**Amino acids and related amines in 24-hour urine of salt-sensitive adults on a low-sodium Western-style diet**

These are 24-hour urine collections from normotensive adults in the DASH-Sodium feeding trial who ate a typical Western-style control diet. The participants were classed as salt-sensitive because their systolic or diastolic blood pressure rose substantially between the low- and high-sodium periods. The urine was collected in the fourth week of the low-sodium period, acidified, frozen, and then measured for amino acids and related amines by targeted LC-MS/MS.

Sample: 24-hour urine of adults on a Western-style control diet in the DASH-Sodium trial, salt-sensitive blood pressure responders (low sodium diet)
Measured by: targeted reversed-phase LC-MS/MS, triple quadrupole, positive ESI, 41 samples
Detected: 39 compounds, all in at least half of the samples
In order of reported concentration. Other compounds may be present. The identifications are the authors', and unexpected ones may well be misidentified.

1. 1-Methylhistidine
2. Glycine
3. Taurine
4. Histidine
5. 3-Methylhistidine
6. Glutamine
7. Ethanolamine | seen in 40 of 41
8. Serine | seen in 40 of 41
9. Alanine
10. Lysine
11. Threonine | seen in 40 of 41
12. Anserine | seen in 39 of 41
13. Asparagine
14. 3-Aminoisobutyric acid
15. Tyrosine
16. Tryptophan
17. Phenylalanine
18. Glutamic acid
19. 2-Aminoadipic acid
20. Valine
21. Cystine
22. beta-Alanine
23. Leucine
24. Arginine
25. Carnosine | seen in 23 of 41
26. Proline
27. Isoleucine | seen in 39 of 41
28. Ornithine | seen in 39 of 41
29. Citrulline | seen in 37 of 41
30. Methionine | seen in 38 of 41
31. 2-Aminobutyric acid
32. Hydroxyproline
33. Cystathionine
34. Aspartic acid
35. Hydroxylysine | seen in 40 of 41
36. Phosphoethanolamine
37. 4-Aminobutyric acid
38. Sarcosine | seen in 32 of 41
39. allo-Isoleucine | seen in 33 of 41

Both largely reflect meat intake, and 3-methylhistidine also reflects muscle protein breakdown, so their levels depend on diet.